# SIRT5 – NAD-dependent protein deacylase sirtuin-5, mitochondrial in Chlorocebus sabaeus

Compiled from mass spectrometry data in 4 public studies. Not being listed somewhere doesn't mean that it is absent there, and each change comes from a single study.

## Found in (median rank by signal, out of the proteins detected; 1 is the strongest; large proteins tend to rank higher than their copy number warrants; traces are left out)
Vero E6 cells (Chlorocebus sabaeus with Severe acute respiratory syndrome coronavirus 2): #1900 of 4400 (3 studies, 1500 to 4200)
Vero E6 cells: #3000 of 5100 (2 studies, 1900 to 4100)
COS-7 cells: #5100 of 7900 (1 study)